# MUL1 mitochondrial E3 ubiquitin protein ligase 1 in Sus scrofa [ENSSSCP00000023363]

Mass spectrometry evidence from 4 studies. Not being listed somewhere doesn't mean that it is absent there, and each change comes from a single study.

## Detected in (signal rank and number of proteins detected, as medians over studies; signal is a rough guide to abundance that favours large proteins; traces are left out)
anterior pituitary cells [no. 1300 of 6400 (1 study)]
cecum [no. 1500 of 3500 (1 study)]
right ventricle [no. 2900 of 5000 (1 study)]
left atrium [no. 2900 of 5200 (1 study)]
right atrium [no. 2900 of 5200 (1 study)]
pancreatic ductal organoids [no. 3700 of 8300 (1 study)]
left ventricle [no. 3300 of 5000 (1 study)]